== Class I SAM-dependent methyltransferase (PA5457) in Pseudomonas aeruginosa ==

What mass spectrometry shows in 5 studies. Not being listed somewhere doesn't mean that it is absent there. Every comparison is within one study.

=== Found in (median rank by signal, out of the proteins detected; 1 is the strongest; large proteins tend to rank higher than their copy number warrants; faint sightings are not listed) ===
  cultured cells (Pseudomonas aeruginosa with Pseudomonas phage WCHPA-P1) — rank 1900 of 3400 (1 study)
  cultured cells (Pseudomonas aeruginosa with Pseudomonas phage phiKZ) — rank 2000 of 3300 (1 study)
  cultured cells — rank 2300 of 3800 (4 studies, 1300 to 2700)